# BBS7 – Uncharacterized protein in Gallus gallus

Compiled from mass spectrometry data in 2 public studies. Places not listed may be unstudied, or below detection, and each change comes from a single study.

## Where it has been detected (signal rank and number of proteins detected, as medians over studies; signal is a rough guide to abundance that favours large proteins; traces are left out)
  chondrogenic micromass culture; no. 3500 of 5900 (1 study)

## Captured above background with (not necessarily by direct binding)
  pull-downs of centriolar satellites from sucrose gradient fractions of chicken DT40 cells expressing PCM1-GFP | anti-GFP pull-down of PCM1-GFP vs IgG control pull-down | quantified only in anti-GFP PCM1 (n=5)
  pull-downs of centriolar satellites from sucrose gradient fractions of chicken STIL knockout DT40 cells expressing PCM1-GFP | anti-GFP pull-down of PCM1-GFP vs IgG control pull-down, in STIL knockout cells | quantified only in anti-GFP PCM1 (n=4)
  pull-downs of centriolar satellites from sucrose gradient fractions of chicken CEP152 knockout DT40 cells expressing PCM1-GFP | anti-GFP pull-down of PCM1-GFP vs IgG control pull-down, in CEP152 knockout cells | quantified only in anti-GFP PCM1 (n=3)